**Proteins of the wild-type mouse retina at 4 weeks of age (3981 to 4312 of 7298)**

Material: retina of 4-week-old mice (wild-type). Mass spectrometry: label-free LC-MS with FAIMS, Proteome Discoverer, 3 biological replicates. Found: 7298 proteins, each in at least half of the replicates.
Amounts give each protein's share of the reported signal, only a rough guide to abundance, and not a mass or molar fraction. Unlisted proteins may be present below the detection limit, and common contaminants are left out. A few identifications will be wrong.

MAP7 domain-containing protein 2 (Map7d2): 6.2 ppm; Cold-inducible RNA-binding protein (Cirbp): 6.2 ppm; BAG family molecular chaperone regulator 5 (Bag5): 6.2 ppm; Intraflagellar transport protein 70B (Ift70b): 6.2 ppm; Pleckstrin homology domain-containing family A member 2 (Plekha2): 6.2 ppm; Protocadherin Fat 3 (Fat3): 6.2 ppm; Polypyrimidine tract-binding protein 1 (Ptbp1): 6.2 ppm; Leucine-rich repeat transmembrane protein FLRT3 (Flrt3): 6.2 ppm; Apoptosis-stimulating of p53 protein 2 (Tp53bp2): 6.1 ppm; Visinin-like protein 1 (Vsnl1): 6.1 ppm; Eukaryotic peptide chain release factor GTP-binding subunit ERF3B (Gspt2): 6.1 ppm; Mini-chromosome maintenance complex-binding protein (Mcmbp): 6.1 ppm; Mitogen-activated protein kinase kinase kinase 5 (Map3k5): 6.1 ppm; Rhomboid domain-containing protein 2 (Rhbdd2): 6.1 ppm; Protein FAM241B (Fam241b): 6.1 ppm; Small G protein signaling modulator 1 (Sgsm1): 6.1 ppm; Mitoguardin 2 (Miga2): 6.1 ppm; Trafficking protein particle complex subunit 14 (Trappc14): 6.1 ppm; Volume-regulated anion channel subunit LRRC8D (Lrrc8d): 6.1 ppm; Protein SON (Son): 6.1 ppm.
Nuclear pore complex protein Nup88 (Nup88): 6.1 ppm; Arf-GAP with Rho-GAP domain, ANK repeat and PH domain-containing protein 1 (Arap1): 6.1 ppm; Actin-related protein 2/3 complex subunit 5-like protein (Arpc5l): 6.1 ppm; Small ribosomal subunit protein uS9m (Mrps9): 6.1 ppm; Trophoblast glycoprotein (Tpbg): 6 ppm; Autophagy protein 5 (Atg5): 6 ppm; Tropomodulin-2 (Tmod2): 6 ppm; BRISC and BRCA1-A complex member 2 (Babam2): 6 ppm; LIM domain kinase 2 (Limk2): 6 ppm; Cytochrome b-245 chaperone 1 (Cybc1): 6 ppm; Cytotoxic granule associated RNA binding protein TIA1 (Tia1): 6 ppm; Chitobiosyldiphosphodolichol beta-mannosyltransferase (Alg1): 6 ppm; Type-1 angiotensin II receptor-associated protein (Agtrap): 6 ppm; Voltage-dependent R-type calcium channel subunit alpha-1E (Cacna1e): 6 ppm; Retinol-binding protein 1 (Rbp1): 6 ppm; Palladin (Palld): 6 ppm; CYFIP-related Rac1 interactor A (Cyria): 6 ppm; Adenosine 3'-phospho 5'-phosphosulfate transporter 1 (Slc35b2): 6 ppm; Vesicle-associated membrane protein 7 (Vamp7): 6 ppm; Serine/threonine-protein kinase 35 (Stk35): 5.9 ppm.
Nuclear receptor subfamily 1 group D member 1 (Nr1d1): 5.9 ppm; Synaptophysin-like protein 1 (Sypl1): 5.9 ppm; Tubby-related protein 3 (Tulp3): 5.9 ppm; Phosphoglycerate mutase 2 (Pgam2): 5.9 ppm; Phosphatidylserine synthase 1 (Ptdss1): 5.9 ppm; Phosphorylase b kinase regulatory subunit beta (Phkb): 5.9 ppm; Protein-serine O-palmitoleoyltransferase porcupine (Porcn): 5.9 ppm; Telomere-associated protein RIF1 (Rif1): 5.9 ppm; Caprin-1 (Caprin1): 5.9 ppm; Protein LSM12 (Lsm12): 5.9 ppm; Guanine nucleotide-binding protein G(I)/G(S)/G(O) subunit gamma-12 (Gng12): 5.9 ppm; Protein FAM234B (Fam234b): 5.9 ppm; Oxysterol-binding protein-related protein 10 (Osbpl10): 5.9 ppm; Cathepsin F (Ctsf): 5.9 ppm; LisH domain-containing protein ARMC9 (Armc9): 5.9 ppm; General transcription factor IIH subunit 2 (Gtf2h2): 5.9 ppm; Ras-related protein Rab-30 (Rab30): 5.9 ppm; Germinal-center associated nuclear protein (Mcm3ap): 5.9 ppm; Solute carrier family 35 member E1 (Slc35e1): 5.8 ppm; Protein PRRC2B (Prrc2b): 5.8 ppm.
Peptidylprolyl isomerase domain and WD repeat-containing protein 1 (Ppwd1): 5.8 ppm; Uncharacterized protein C9orf85 homolog (Q9CQ90): 5.8 ppm; LEM domain-containing protein 2 (Lemd2): 5.8 ppm; Glutamine amidotransferase-like class 1 domain-containing protein 1 (Gatd1): 5.8 ppm; RUN domain-containing protein 3A (Rundc3a): 5.8 ppm; Zinc finger C2HC domain-containing protein 1A (Zc2hc1a): 5.8 ppm; Glutathione S-transferase theta-3 (Gstt3): 5.8 ppm; Signal recognition particle 14 kDa protein (Srp14): 5.8 ppm; A-kinase anchor protein 8-like (Akap8l): 5.8 ppm; Ras-associating and dilute domain-containing protein (Radil): 5.8 ppm; Mitochondrial potassium channel (Ccdc51): 5.8 ppm; Tyrosine-protein kinase SYK (Syk): 5.8 ppm; Beta-2-syntrophin (Sntb2): 5.8 ppm; Leucine-rich repeat-containing protein 49 (Lrrc49): 5.8 ppm; BRI3-binding protein (Bri3bp): 5.8 ppm; tRNA (adenine(58)-N(1))-methyltransferase catalytic subunit TRMT61A (Trmt61a): 5.8 ppm; Armadillo repeat-containing X-linked protein 3 (Armcx3): 5.8 ppm; Protein SERAC1 (Serac1): 5.7 ppm; Ganglioside-induced differentiation-associated protein 2 (Gdap2): 5.7 ppm; Sphingosine 1-phosphate receptor 1 (S1pr1): 5.7 ppm.
Neurocalcin-delta (Ncald): 5.7 ppm; Small ubiquitin-related modifier 1 (Sumo1): 5.7 ppm; La-related protein 6 (Larp6): 5.7 ppm; Signal-induced proliferation-associated 1-like protein 2 (Sipa1l2): 5.7 ppm; Dual serine/threonine and tyrosine protein kinase (Dstyk): 5.7 ppm; Malonyl-CoA-acyl carrier protein transacylase, mitochondrial (Mcat): 5.7 ppm; Iron-sulfur cluster transfer protein NUBPL (Nubpl): 5.7 ppm; 85/88 kDa calcium-independent phospholipase A2 (Pla2g6): 5.7 ppm; Motile sperm domain-containing protein 2 (Mospd2): 5.7 ppm; WASH complex subunit 1 (Washc1): 5.7 ppm; Angiotensin-converting enzyme (Ace): 5.7 ppm; Ras-related protein R-Ras2 (Rras2): 5.7 ppm; Glycine receptor subunit beta (Glrb): 5.7 ppm; NADH dehydrogenase [ubiquinone] 1 beta subcomplex subunit 8, mitochondrial (Ndufb8): 5.7 ppm; Thymidylate kinase (Dtymk): 5.6 ppm; SLIT-ROBO Rho GTPase-activating protein 1 (Srgap1): 5.6 ppm; Polyphosphoinositide phosphatase (Fig4): 5.6 ppm; Inward rectifier potassium channel 13 (Kcnj13): 5.6 ppm; Brain acid soluble protein 1 (Basp1): 5.6 ppm; Serine/arginine-rich splicing factor 6 (Srsf6): 5.6 ppm.
Nucleoside diphosphate kinase homolog 7 (Nme7): 5.6 ppm; Broad substrate specificity ATP-binding cassette transporter ABCG2 (Abcg2): 5.6 ppm; CD9 antigen (Cd9): 5.6 ppm; Hippocalcin-like protein 4 (Hpcal4): 5.6 ppm; Protrudin (Zfyve27): 5.6 ppm; Probable ATP-dependent RNA helicase DDX27 (Ddx27): 5.6 ppm; Ras suppressor protein 1 (Rsu1): 5.6 ppm; Protein FAM3C (Fam3c): 5.6 ppm; Prostaglandin F2 receptor negative regulator (Ptgfrn): 5.6 ppm; ATP-dependent RNA helicase DDX24 (Ddx24): 5.6 ppm; Sorting nexin-14 (Snx14): 5.6 ppm; NAD-dependent protein deacylase sirtuin-5, mitochondrial (Sirt5): 5.6 ppm; Activator of 90 kDa heat shock protein ATPase homolog 2 (Ahsa2): 5.6 ppm; Serine incorporator 3 (Serinc3): 5.6 ppm; StAR-related lipid transfer protein 3 (Stard3): 5.6 ppm; Trafficking protein particle complex subunit 6B (Trappc6b): 5.6 ppm; Sphingomyelin phosphodiesterase (Smpd1): 5.6 ppm; Ras-related protein Ral-B (Ralb): 5.5 ppm; Serine/threonine-protein phosphatase 2A 56 kDa regulatory subunit beta isoform (Ppp2r5b): 5.5 ppm; Pentatricopeptide repeat-containing protein 2, mitochondrial (Ptcd2): 5.5 ppm.
Basic helix-loop-helix ARNT-like protein 1 (Bmal1): 5.5 ppm; Peptidyl-prolyl cis-trans isomerase F, mitochondrial (Ppif): 5.5 ppm; EEF1A lysine methyltransferase 2 (Eef1akmt2): 5.5 ppm; Mitochondrial import receptor subunit TOM40B (Tomm40l): 5.5 ppm; Integrator complex subunit 10 (Ints10): 5.5 ppm; Ephrin type-A receptor 5 (Epha5): 5.5 ppm; Zinc finger protein 574 (Znf574): 5.5 ppm; Tetratricopeptide repeat protein 27 (Ttc27): 5.5 ppm; Large ribosomal subunit protein mL37 (Mrpl37): 5.5 ppm; F-box only protein 3 (Fbxo3): 5.5 ppm; Protein numb homolog (Numb): 5.5 ppm; EGF domain-specific O-linked N-acetylglucosamine transferase (Eogt): 5.5 ppm; Rho GTPase-activating protein 42 (Arhgap42): 5.5 ppm; Protein CMSS1 (Cmss1): 5.4 ppm; RalA-binding protein 1 (Ralbp1): 5.4 ppm; GPI alpha-1,2-mannosyltransferase 3 (Pigb): 5.4 ppm; Electrogenic sodium bicarbonate cotransporter 1 (Slc4a4): 5.4 ppm; Protein Hook homolog 2 (Hook2): 5.4 ppm; Mediator of RNA polymerase II transcription subunit 14 (Med14): 5.4 ppm; N-alpha-acetyltransferase 50 (Naa50): 5.4 ppm.
Bromodomain-containing protein 4 (Brd4): 5.4 ppm; Amphoterin-induced protein 2 (Amigo2): 5.4 ppm; ER membrane protein complex subunit 4 (Emc4): 5.4 ppm; RNA-binding protein 42 (Rbm42): 5.4 ppm; Prelamin-A/C (Lmna): 5.4 ppm; Volume-regulated anion channel subunit LRRC8B (Lrrc8b): 5.4 ppm; TBC1 domain family member 23 (Tbc1d23): 5.4 ppm; SPRY domain-containing protein 7 (Spryd7): 5.4 ppm; DNA topoisomerase 3-beta-1 (Top3b): 5.4 ppm; Zinc phosphodiesterase ELAC protein 1 (Elac1): 5.4 ppm; Protocadherin Fat 4 (Fat4): 5.3 ppm; Mediator of RNA polymerase II transcription subunit 25 (Med25): 5.3 ppm; Ankyrin repeat and IBR domain-containing protein 1 (Ankib1): 5.3 ppm; Glutamate receptor 3 (Gria3): 5.3 ppm; TBC1 domain family member 8 (Tbc1d8): 5.3 ppm; Peroxisomal acyl-coenzyme A oxidase 3 (Acox3): 5.3 ppm; Large ribosomal subunit protein bL21m (Mrpl21): 5.3 ppm; Neuron navigator 1 (Nav1): 5.3 ppm; ATP-dependent RNA helicase DDX55 (Ddx55): 5.3 ppm; Biotin--protein ligase (Hlcs): 5.3 ppm.
Sphingomyelin phosphodiesterase 4 (Smpd4): 5.3 ppm; Polyisoprenoid diphosphate/phosphate phosphohydrolase PLPP6 (Plpp6): 5.3 ppm; Membrane-associated progesterone receptor component 1 (Pgrmc1): 5.3 ppm; Ubiquitin carboxyl-terminal hydrolase BAP1 (Bap1): 5.3 ppm; Clavesin-1 (Clvs1): 5.3 ppm; Glutamyl-tRNA(Gln) amidotransferase subunit B, mitochondrial (Gatb): 5.3 ppm; Syntaxin-16 (Stx16): 5.3 ppm; Atypical kinase COQ8B, mitochondrial (Coq8b): 5.2 ppm; Diphosphomevalonate decarboxylase (Mvd): 5.2 ppm; Transmembrane protein 256 (Tmem256): 5.2 ppm; Tyrosine 3-monooxygenase (Th): 5.2 ppm; Intraflagellar transport protein 56 (Ift56): 5.2 ppm; CAAX prenyl protease 2 (Rce1): 5.2 ppm; PDZ domain-containing protein GIPC1 (Gipc1): 5.2 ppm; Phosphatase and actin regulator 1 (Phactr1): 5.2 ppm; Translationally-controlled tumor protein (Tpt1): 5.2 ppm; Chromodomain-helicase-DNA-binding protein 9 (Chd9): 5.2 ppm; DnaJ homolog subfamily B member 4 (Dnajb4): 5.2 ppm; Nuclear cap-binding protein subunit 2 (Ncbp2): 5.2 ppm; Vasoactive intestinal polypeptide receptor 2 (Vipr2): 5.2 ppm.
Interferon-induced helicase C domain-containing protein 1 (Ifih1): 5.2 ppm; Acyl-CoA (8-3)-desaturase (Fads1): 5.2 ppm; Centrosomal protein of 104 kDa (Cep104): 5.2 ppm; Dolichyl-phosphate beta-glucosyltransferase (Alg5): 5.2 ppm; Reticulophagy regulator 3 (Retreg3): 5.2 ppm; Zinc finger protein 646 (Zfp646): 5.2 ppm; U4/U6.U5 tri-snRNP-associated protein 1 (Sart1): 5.2 ppm; GRB2-associated-binding protein 1 (Gab1): 5.2 ppm; UBX domain-containing protein 1 (Ubxn1): 5.2 ppm; UDP-N-acetylglucosamine transferase subunit ALG14 (Alg14): 5.2 ppm; Intraflagellar transport protein 88 homolog (Ift88): 5.2 ppm; Rab-like protein 2A (Rabl2): 5.1 ppm; Protein BUD31 homolog (Bud31): 5.1 ppm; Protein-lysine N-trimethyltransferase SMYD5 (Smyd5): 5.1 ppm; Probable cytosolic iron-sulfur protein assembly protein CIAO1 (Ciao1): 5.1 ppm; Cytospin-A (Specc1l): 5.1 ppm; Small ribosomal subunit protein mS22 (Mrps22): 5.1 ppm; N-terminal EF-hand calcium-binding protein 1 (Necab1): 5.1 ppm; Prickle-like protein 1 (Prickle1): 5.1 ppm; Splicing regulatory glutamine/lysine-rich protein 1 (Srek1): 5.1 ppm.
Methylsterol monooxygenase 1 (Msmo1): 5.1 ppm; Histone-lysine N-methyltransferase ASH1L (Ash1l): 5.1 ppm; N-alpha-acetyltransferase 30 (Naa30): 5.1 ppm; Histone acetyltransferase KAT2B (Kat2b): 5.1 ppm; Activating transcription factor 7-interacting protein 1 (Atf7ip): 5.1 ppm; Lipid scramblase CLPTM1L (Clptm1l): 5.1 ppm; Nucleoside diphosphate kinase B (Nme2): 5.1 ppm; Tyrosine-protein kinase JAK2 (Jak2): 5.1 ppm; Cytochrome b5 type B (Cyb5b): 5.1 ppm; Polyadenylate-binding protein 2 (Pabpn1): 5.1 ppm; Centrosomal protein of 131 kDa (Cep131): 5.1 ppm; SURP and G-patch domain-containing protein 1 (Sugp1): 5.1 ppm; Carbonic anhydrase 5B, mitochondrial (Ca5b): 5 ppm; Cation-independent mannose-6-phosphate receptor (Igf2r): 5 ppm; Equilibrative nucleoside transporter 2 (Slc29a2): 5 ppm; Pyruvate dehydrogenase phosphatase regulatory subunit, mitochondrial (Pdpr): 5 ppm; Transmembrane protein 245 (Tmem245): 5 ppm; Casein kinase I isoform gamma-3 (Csnk1g3): 5 ppm; F-actin-uncapping protein LRRC16A (Carmil1): 5 ppm; Cytochrome P450 20A1 (Cyp20a1): 5 ppm.
NAD(P)H dehydrogenase [quinone] 1 (Nqo1): 5 ppm; Histone-lysine N-methyltransferase EHMT1 (Ehmt1): 5 ppm; Exonuclease 3'-5' domain-containing protein 2 (Exd2): 5 ppm; Ankycorbin (Rai14): 5 ppm; Polyadenylate-binding protein-interacting protein 1 (Paip1): 5 ppm; Slit homolog 2 protein (Slit2): 5 ppm; EGF-containing fibulin-like extracellular matrix protein 1 (Efemp1): 5 ppm; Poly(A) RNA polymerase, mitochondrial (Mtpap): 5 ppm; Transcription initiation factor TFIID subunit 6 (Taf6): 5 ppm; Tubulin-specific chaperone E (Tbce): 5 ppm; ATP-dependent translocase ABCB1 (Abcb1a): 5 ppm; Ribosomal protein S6 kinase beta-2 (Rps6kb2): 5 ppm; HCLS1-binding protein 3 (Hs1bp3): 5 ppm; Alpha-parvin (Parva): 5 ppm; Rab GTPase-activating protein 1-like (Rabgap1l): 5 ppm; RanBP-type and C3HC4-type zinc finger-containing protein 1 (Rbck1): 5 ppm; Glycerol-3-phosphate acyltransferase 4 (Gpat4): 5 ppm; Mitochondrial proton/calcium exchanger protein (Letm1): 5 ppm; Glutamate receptor ionotropic, kainate 1 (Grik1): 5 ppm; Membralin (Tmem259): 5 ppm.
Fanconi anemia group C protein homolog (Fancc): 5 ppm; Prenylated Rab acceptor protein 1 (Rabac1): 4.9 ppm; Mediator of RNA polymerase II transcription subunit 13 (Med13): 4.9 ppm; Cilia- and flagella-associated protein 36 (Cfap36): 4.9 ppm; Spatacsin (Spg11): 4.9 ppm; Fructose-2,6-bisphosphatase TIGAR (Tigar): 4.9 ppm; Peptidyl-tRNA hydrolase 2, mitochondrial (Ptrh2): 4.9 ppm; Large ribosomal subunit protein bL9m (Mrpl9): 4.9 ppm; Trafficking protein particle complex subunit 2-like protein (Trappc2l): 4.9 ppm; Unconventional myosin-Ic (Myo1c): 4.9 ppm; Rho-related GTP-binding protein RhoC (Rhoc): 4.9 ppm; G-protein coupled receptor-associated protein LMBRD2 (Lmbrd2): 4.9 ppm; Peroxisomal biogenesis factor 3 (Pex3): 4.9 ppm; Zinc-regulated GTPase metalloprotein activator 1 (Zng1): 4.9 ppm; Adhesion G protein-coupled receptor B3 (Adgrb3): 4.9 ppm; Hsp70-binding protein 1 (Hspbp1): 4.9 ppm; Thyrotropin-releasing hormone-degrading ectoenzyme (Trhde): 4.9 ppm; Solute carrier family 22 member 17 (Slc22a17): 4.9 ppm; Tumor protein p53-inducible protein 11 (Trp53i11): 4.9 ppm; GON-4-like protein (Gon4l): 4.9 ppm.
Transmembrane protein 214 (Tmem214): 4.9 ppm; Antiviral innate immune response effector IFIT1 (Ifit1): 4.9 ppm; AarF domain-containing protein kinase 1 (Adck1): 4.9 ppm; Cell cycle progression protein 1 (Ccpg1): 4.9 ppm; RNA-binding protein 15 (Rbm15): 4.9 ppm; Islet cell autoantigen 1 (Ica1): 4.9 ppm; Arf-GAP domain and FG repeat-containing protein 2 (Agfg2): 4.9 ppm; Merlin (Nf2): 4.9 ppm; Acetyl-coenzyme A transporter 1 (Slc33a1): 4.9 ppm; E3 ubiquitin-protein transferase MAEA (Maea): 4.8 ppm; Lipoma-preferred partner homolog (Lpp): 4.8 ppm; Nuclear transport factor 2 (Nutf2): 4.8 ppm; WW domain-containing adapter protein with coiled-coil (Wac): 4.8 ppm; Poly(ADP-ribose) glycohydrolase (Parg): 4.8 ppm; RNA polymerase II-associated protein 1 (Rpap1): 4.8 ppm; Glycerophosphocholine phosphodiesterase GPCPD1 (Gpcpd1): 4.8 ppm; Egl nine homolog 1 (Egln1): 4.8 ppm; Protein-glucosylgalactosylhydroxylysine glucosidase (Pgghg): 4.8 ppm; Vacuolar-sorting protein SNF8 (Snf8): 4.8 ppm; Lys-63-specific deubiquitinase BRCC36 (Brcc3): 4.8 ppm.
NADH dehydrogenase [ubiquinone] 1 alpha subcomplex assembly factor 4 (Ndufaf4): 4.8 ppm; Segment polarity protein dishevelled homolog DVL-2 (Dvl2): 4.8 ppm; Transmembrane prolyl 4-hydroxylase (P4htm): 4.8 ppm; DNA topoisomerase 2-binding protein 1 (Topbp1): 4.8 ppm; Histone chaperone ASF1A (Asf1a): 4.8 ppm; Brain mitochondrial carrier protein 1 (Slc25a14): 4.8 ppm; Nephrocystin-1 (Nphp1): 4.8 ppm; THO complex subunit 3 (Thoc3): 4.8 ppm; TNF receptor-associated factor 3 (Traf3): 4.8 ppm; Distal membrane-arm assembly complex protein 1 (Dmac1): 4.8 ppm; Integrator complex subunit 9 (Ints9): 4.8 ppm; Vacuolar protein sorting-associated protein 28 homolog (Vps28): 4.8 ppm; Baculoviral IAP repeat-containing protein 2 (Birc2): 4.8 ppm; CST complex subunit STN1 (Stn1): 4.7 ppm; Reactive oxygen species modulator 1 (Romo1): 4.7 ppm; [Pyruvate dehydrogenase [acetyl-transferring]]-phosphatase 1, mitochondrial (Pdp1): 4.7 ppm; Presenilin-2 (Psen2): 4.7 ppm; Protein spire homolog 1 (Spire1): 4.7 ppm; Complexin-4 (Cplx4): 4.7 ppm; 60S ribosomal export protein NMD3 (Nmd3): 4.7 ppm.
Band 3 anion transport protein (Slc4a1): 4.7 ppm; Transmembrane protein 19 (Tmem19): 4.7 ppm; Zinc finger protein 618 (Znf618): 4.7 ppm; Succinate--CoA ligase [GDP-forming] subunit beta, mitochondrial (Suclg2): 4.7 ppm; NADH dehydrogenase [ubiquinone] flavoprotein 2, mitochondrial (Ndufv2): 4.7 ppm; Exosome complex component MTR3 (Exosc6): 4.7 ppm; Caskin-2 (Caskin2): 4.7 ppm; Tectonic-like complex member MKS1 (Mks1): 4.7 ppm; Cytohesin-2 (Cyth2): 4.7 ppm; Mannose-1-phosphate guanylyltransferase regulatory subunit alpha (Gmppa): 4.7 ppm; Katanin p60 ATPase-containing subunit A-like 1 (Katnal1): 4.7 ppm; Serine/threonine-protein kinase VRK3 (Vrk3): 4.7 ppm; EGF-like repeat and discoidin I-like domain-containing protein 3 (Edil3): 4.7 ppm; Bifunctional arginine demethylase and lysyl-hydroxylase JMJD6 (Jmjd6): 4.7 ppm; Lipoyl synthase, mitochondrial (Lias): 4.7 ppm; General transcription and DNA repair factor IIH helicase/translocase subunit XPB (Ercc3): 4.7 ppm; RNA-binding protein with multiple splicing 2 (Rbpms2): 4.7 ppm; Serine/threonine-protein phosphatase 4 regulatory subunit 1 (Ppp4r1): 4.7 ppm; GPI ethanolamine phosphate transferase 3, catalytic subunit (Pigo): 4.7 ppm; Guanylate-binding protein 3 (Gbp3): 4.7 ppm.
Cysteine-rich protein 2 (Crip2): 4.6 ppm; E3 ubiquitin-protein ligase UHRF2 (Uhrf2): 4.6 ppm; Lysosomal protective protein (Ctsa): 4.6 ppm; Acyl-CoA dehydrogenase family member 11 (Acad11): 4.6 ppm; N-acetylglucosamine-6-sulfatase (Gns): 4.6 ppm; REST corepressor 1 (Rcor1): 4.6 ppm; Calcium/calmodulin-dependent protein kinase kinase 2 (Camkk2): 4.6 ppm; Translational activator of cytochrome c oxidase 1 (Taco1): 4.6 ppm; Neurexin-1 (Nrxn1): 4.6 ppm; Protein tweety homolog 3 (Ttyh3): 4.6 ppm; Zinc finger protein DPF3 (Dpf3): 4.6 ppm; Focadhesin (Focad): 4.6 ppm.